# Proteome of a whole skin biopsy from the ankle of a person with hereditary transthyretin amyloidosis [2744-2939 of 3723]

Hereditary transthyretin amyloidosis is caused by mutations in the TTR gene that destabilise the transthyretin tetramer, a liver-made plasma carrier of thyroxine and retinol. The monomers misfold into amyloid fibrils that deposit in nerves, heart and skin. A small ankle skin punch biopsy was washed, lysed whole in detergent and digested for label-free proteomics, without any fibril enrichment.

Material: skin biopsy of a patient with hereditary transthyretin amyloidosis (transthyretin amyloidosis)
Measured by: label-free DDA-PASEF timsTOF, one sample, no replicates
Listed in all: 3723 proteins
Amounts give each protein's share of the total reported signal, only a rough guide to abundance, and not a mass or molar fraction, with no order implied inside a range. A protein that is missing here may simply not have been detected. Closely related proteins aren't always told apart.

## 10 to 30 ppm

AKAP13
ARFGEF2
ASPA
ATXN3
BCCIP
BDH1
CAPS
CBR4
CDK11B
CHCHD6
CHMP2A
CLPP
COLGALT1
CRISPLD2
CUL4A
CYP4F22
DAAM1
DAB2
DDX27
DLG1
DOCK9
DTD1
EMC1
EXOSC10
FSTL1
GAPVD1
GDPD3
GFM1
GIMAP1-GIMAP5
GPHN
HDHD3
IFT25
IGLV2-11
ITPRID2
LIG3
LMAN2
LRRC1
MAGT1
MARCO
MBD2
MESD
METTL3
MIEN1
MLF2
MMAB
MRI1
MRPS22
MSI2
MXRA7
NDRG3
NDUFS6
NECTIN4
NFS1
NUDCD2
NUP107
NUP37
NUP85
ORAI1
PDE12
PGP
PIP4K2A
PNPT1
PPM1F
PPP2R5D
PRPF40A
PTRHD1
RAB22A
RAB3GAP1
RBM26
RPS27
SARS2
SCAMP1
SCRN2
SEC23B
SGCB
SGCD
SGCG
SHMT2
SHOC2
SKIC2
SLC25A10
SLC27A4
SMAD1
SMAP
SMARCA5
SNRPC
SRP19
SRPX2
ST14
STAMBP
STK38L
STXBP2
SYK
SYTL1
TBC1D15
TCEA1
TMLHE
TP53RK
TRIM56
TRIP11
TRMT10C
TSFM
TSTD1
UAP1L1
UBE2O
UBXN7
USP8
WDR82
XPOT
ZC3H15
ZCCHC8

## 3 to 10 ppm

Protein kinase domain-containing protein (A0A0B4J203)
ACER1
ACSL4
ACTBL2
ALOX15B
ANKRD22
ARHGAP35
ATL2
BAG2
BAX
BZW2
CADM3
CAMSAP3
CARM1
CASP7
CCAR1
CLCA2
CSTF2
CTPS2
CTSS
DCK
DDX23
DENND10
DHRS4
DNAJB4
ERGIC1
EXOSC3
FAU
GALC
GBF1
GGA1
GIGYF2
GMPPA
GPLD1
HERC4
HLA-DQB1
IGFL3
IGHV3-15
IGHV3-49
IGSF3
IRF2BPL
LCN2
LXN
MCEE
MCFD2
MINDY3
MRPL1
MSRA
NDUFA11
NDUFB5
NLRX1
NTPCR
NUP88
PARP4
PMPCB
POLR2A
PPIC
PRNP
PTPRA
RAB38
RDH11
RPS29
RRAGA
RRM1
SCYL1
SEC11A
SHPK
SLC27A3
SLFN5
SLIRP
SLURP2
SRSF11
STRN3
TACO1
TBC1D5
TMED4
TNMD
TP63
TPD52L1
USP4
VPS16
WASL
WDR36
XRCC1
ZC3HAV1